Acinetobacter baumannii MTA/SAH nucleosidase (mtnN)

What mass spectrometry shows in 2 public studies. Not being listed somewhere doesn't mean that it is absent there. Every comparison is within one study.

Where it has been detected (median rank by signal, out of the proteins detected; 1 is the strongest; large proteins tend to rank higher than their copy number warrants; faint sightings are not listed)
  cultured cells — #1100 of 2000 (2 studies, 920 to 1200)

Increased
  Acinetobacter baumannii ATCC 19606 cells; xanthocillin X-resistant mutants vs wild type: 1.7× (n=4)
  whole-cell lysates of Acinetobacter baumannii AB5075 grown in LB; surA skp degP triple knockout vs wild type: 2.4× (n=3)